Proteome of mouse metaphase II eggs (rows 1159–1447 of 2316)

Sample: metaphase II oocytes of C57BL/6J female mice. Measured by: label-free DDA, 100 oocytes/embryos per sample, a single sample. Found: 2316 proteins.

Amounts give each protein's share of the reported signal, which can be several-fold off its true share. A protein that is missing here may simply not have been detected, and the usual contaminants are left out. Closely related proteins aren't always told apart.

| symbol | abundance (ppm) |
| --- | --- |
| Actbl2 | 43 |
| Mtmr7 | 43 |
| Ncln | 43 |
| Farsb | 43 |
| Ndufab1 | 43 |
| Hdhd2 | 42 |
| Asz1 | 42 |
| Pex11b | 42 |
| Preb | 42 |
| Atxn2l | 42 |
| Natd1 | 42 |
| Dclk2 | 42 |
| Prkar1a | 42 |
| Ccdc69 | 42 |
| Man2c1 | 42 |
| Wnk2 | 42 |
| Pex5 | 42 |
| Dnaaf5 | 42 |
| Cttn | 42 |
| Zp1 | 42 |
| Arpc5l | 41 |
| Slc12a7 | 41 |
| Gsta1/Gsta2 | 41 |
| Paip2b | 41 |
| Dcaf11 | 41 |
| Xrcc6 | 41 |
| Spry4 | 41 |
| Sgta | 41 |
| Rab5b | 41 |
| Nup37 | 41 |
| Samm50 | 41 |
| Armc1 | 41 |
| Slc30a3 | 41 |
| Sec61g | 40 |
| Ankfy1 | 40 |
| Eps15 | 40 |
| Ubl4a | 40 |
| Ufm1 | 40 |
| Mapk3 | 40 |
| Oat | 40 |
| Eif3g | 40 |
| Mdm4 | 40 |
| Stx5 | 40 |
| Mcm5 | 39 |
| Nme1 | 39 |
| Arl2 | 39 |
| Ctnna1 | 39 |
| Coro7 | 39 |
| Rab8a | 39 |
| Rab9a | 39 |
| H3c1 | 39 |
| Grpel1 | 39 |
| Arhgap1 | 39 |
| Snd1 | 39 |
| Rpl13 | 39 |
| Eif5b | 39 |
| Oog3 | 39 |
| Hsbp1 | 39 |
| Thnsl1 | 39 |
| Acads | 38 |
| Suclg1 | 38 |
| Tax1bp1 | 38 |
| Acot9 | 38 |
| H2az2/H2az1 | 38 |
| Tmed2 | 38 |
| Pole4 | 38 |
| Ptgr1 | 38 |
| Lsm7 | 38 |
| Pip4k2c | 38 |
| Ube2h | 38 |
| Rab38 | 38 |
| Prkcd | 38 |
| Tsnax | 38 |
| Prpf19 | 38 |
| Pin4 | 38 |
| Acadsb | 37 |
| Chmp5 | 37 |
| Eif2b2 | 37 |
| Csnk2a2 | 37 |
| Rdh10 | 37 |
| Psmd10 | 37 |
| Chek1 | 37 |
| Rpa1 | 37 |
| Rpl27 | 37 |
| Fkbp3 | 37 |
| Agps | 37 |
| Rfk | 36 |
| Ccdc117 | 36 |
| Vma12 | 36 |
| Ttc38 | 36 |
| Kifc3 | 36 |
| Hnrnpd | 36 |
| Aprt | 36 |
| Samhd1 | 36 |
| Nrbp1 | 36 |
| Cobll1 | 36 |
| Nckap1 | 36 |
| Tsfm | 36 |
| Hmgcs1 | 36 |
| Cnbp | 36 |
| Rraga/Rragb | 36 |
| Mtor | 36 |
| Abcb7 | 36 |
| Pbdc1 | 36 |
| Csad | 36 |
| Tollip | 36 |
| Eif3d | 36 |
| Apool | 35 |
| Cd151 | 35 |
| Hip1r | 35 |
| Uqcc2 | 35 |
| Rpap3 | 35 |
| Pdia5 | 35 |
| Rmdn1 | 35 |
| Dnpep | 35 |
| Coro1b | 35 |
| Eif1b | 35 |
| Rpl32 | 35 |
| Chmp4b | 35 |
| Fxr2 | 34 |
| Cd9 | 34 |
| Cnot7 | 34 |
| Msrb3 | 34 |
| Abcb6 | 34 |
| Ppox | 34 |
| Pdhx | 34 |
| Cd2ap | 34 |
| Dpp3 | 34 |
| Flad1 | 34 |
| Rtn4 | 34 |
| Pld1 | 34 |
| Fpgs | 34 |
| Pafah1b2 | 34 |
| Arf6 | 34 |
| Pik3c3 | 33 |
| Cbx1 | 33 |
| Wdr37 | 33 |
| Crip2 | 33 |
| Taldo1 | 33 |
| Pgm2 | 33 |
| Rala/Ralb | 33 |
| Efl1 | 33 |
| Gnai3 | 33 |
| Psmd6 | 33 |
| Ppp2r5c | 33 |
| Hypk | 33 |
| Ndufb5 | 33 |
| Ftl1 | 33 |
| Cul4a | 33 |
| Sil1 | 33 |
| Atp1b3 | 33 |
| Cox6a1 | 33 |
| Farsa | 33 |
| Capn1 | 32 |
| Fermt2 | 32 |
| Wipi2 | 32 |
| Mfge8 | 32 |
| Eif2b1 | 32 |
| Ankrd44 | 32 |
| Hpf1 | 32 |
| Rnmt | 32 |
| Pls3 | 32 |
| Erh | 31 |
| Polr2c | 31 |
| Clint1 | 31 |
| Khdc1b | 31 |
| Ppih | 31 |
| Cetn2 | 31 |
| Dnmt3a | 31 |
| Stbd1 | 31 |
| Rps27l | 31 |
| Ddx3y | 31 |
| Hmgb1 | 31 |
| Cnot3 | 31 |
| Rpl35 | 31 |
| Srsf1 | 31 |
| Atp2b1/Atp2b4 | 31 |
| Ptgis | 31 |
| Dlgap5 | 31 |
| Bola1 | 31 |
| Nudt7 | 31 |
| Eif2ak4 | 30 |
| Faf1 | 30 |
| Rpl35a | 30 |
| Bsg | 30 |
| Ugp2 | 30 |
| Kit | 30 |
| Nme2 | 30 |
| H3-3a/H3-5 | 30 |
| Xrcc5 | 30 |
| Srsf7 | 30 |
| Mat2a | 30 |
| Erlin2 | 30 |
| Tcea1 | 30 |
| Dad1 | 30 |
| Rpl26 | 30 |
| Bod1 | 30 |
| Plk1 | 30 |
| Ubr7 | 30 |
| Lsm4 | 30 |
| Pgrmc2 | 29 |
| Cip2a | 29 |
| Atg12 | 29 |
| Fhip1a | 29 |
| Actr1b | 29 |
| Ap3d1 | 29 |
| Dazl | 29 |
| Gpx4 | 29 |
| Pgrmc1 | 29 |
| Ube2z | 29 |
| Uqcrh | 28 |
| Fubp1 | 28 |
| Rpl30 | 28 |
| Hnrnpul2 | 28 |
| Spdl1 | 28 |
| Ufd1 | 28 |
| Srrm2 | 28 |
| Rcc2 | 28 |
| Tdrd1 | 28 |
| Ube2c | 28 |
| Ddx5 | 28 |
| Tmem165 | 28 |
| Flii | 28 |
| Mcee | 28 |
| Rpl28 | 28 |
| Usp4 | 28 |
| Trappc3 | 28 |
| Rrm1 | 28 |
| Syvn1 | 28 |
| Ppp4c | 28 |
| Usp30 | 28 |
| Rbm38/Rbm24 | 27 |
| Eps15l1 | 27 |
| Acyp1 | 27 |
| Q8BGC1 | 27 |
| Dipk2a | 27 |
| Larp4b | 27 |
| Uqcc1 | 27 |
| Ddx39b | 27 |
| Naprt | 27 |
| Sucla2 | 27 |
| Ube2t | 27 |
| Map2k2 | 27 |
| Srp54 | 27 |
| Gtf2b | 27 |
| Sfpq | 27 |
| Nopchap1 | 27 |
| Rae1 | 27 |
| Csde1 | 27 |
| Slc25a35 | 26 |
| Mrpl12 | 26 |
| Vti1b | 26 |
| Rangap1 | 26 |
| Trip13 | 26 |
| Arhgef16 | 26 |
| Golga4 | 26 |
| Tdrkh | 26 |
| Lrrc40 | 26 |
| Hikeshi | 26 |
| Ccdc136 | 26 |
| Txndc12 | 26 |
| Psmb7 | 26 |
| Timm13 | 26 |
| Cyth2 | 26 |
| Ctbp2 | 26 |
| Ppfibp2 | 26 |
| Tomm70 | 26 |
| Tyms | 26 |
| Ncstn | 26 |
| Wdr11 | 26 |
| Golga2 | 26 |
| Abcf1 | 26 |
| Acad9 | 26 |
| Cops7b | 25 |
| Fasn | 25 |
| Echdc1 | 25 |
| Usp28 | 25 |
| Twf1 | 25 |
| Acad10 | 25 |
| Ctnnb1 | 25 |
| Rpl38 | 25 |
| Rab4b | 25 |
| Adam10 | 25 |
| Kif4 | 25 |
| Ide | 25 |
| Ndufv2 | 25 |
| Camsap3 | 25 |
| Aktip | 25 |
| Wnk1 | 25 |